Title: Macaca mulatta GPX3, Glutathione peroxidase [A0A1D5QUU6]

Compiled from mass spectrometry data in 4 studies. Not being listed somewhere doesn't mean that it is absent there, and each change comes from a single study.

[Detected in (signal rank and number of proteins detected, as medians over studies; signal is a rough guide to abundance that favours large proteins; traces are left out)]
kidney — #19 of 5900 (1 study)
aqueous humor — #28 of 170 (1 study)
carotid artery — #270 of 4500 (1 study)
thyroid gland — #360 of 5000 (1 study)
aortic arch — #370 of 4800 (1 study)
uterus — #490 of 4800 (1 study)
femoral artery — #500 of 3500 (1 study)
femoral vein — #500 of 3300 (1 study)
lung — #700 of 6200 (1 study)
facial skin — #540 of 3400 (1 study)
adrenal gland — #820 of 7100 (1 study)
skin of back — #730 of 5300 (1 study)
ovary — #700 of 4400 (1 study)
fallopian tube — #890 of 6400 (1 study)
seminal plasma — #490 of 1600 (1 study)
heart — #720 of 3300 (1 study)
pituitary gland — #1100 of 7200 (1 study)
duodenum — #1000 of 5900 (1 study)
stomach — #1200 of 6600 (1 study)
thymus — #1500 of 6800 (1 study)
skeletal muscle — #830 of 2000 (1 study)
cecum — #1800 of 6500 (1 study)
pancreas — #1600 of 5300 (1 study)
spleen — #1800 of 6400 (1 study)
ileocecum — #1700 of 5300 (1 study)
liver — #2000 of 4900 (1 study)

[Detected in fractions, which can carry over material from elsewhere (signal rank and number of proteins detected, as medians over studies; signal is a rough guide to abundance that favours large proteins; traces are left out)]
amniotic fluid, depleted of abundant proteins — #380 of 1300 (1 study)

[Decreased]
rejection ongoing vs surviving non-rejected graft [aqueous humor of rhesus macaques with porcine corneal xenografts]: 2.9× (n=5)
graft rejection vs surviving non-rejected graft [aqueous humor of rhesus macaques with porcine corneal xenografts]: 4.7× (n=5)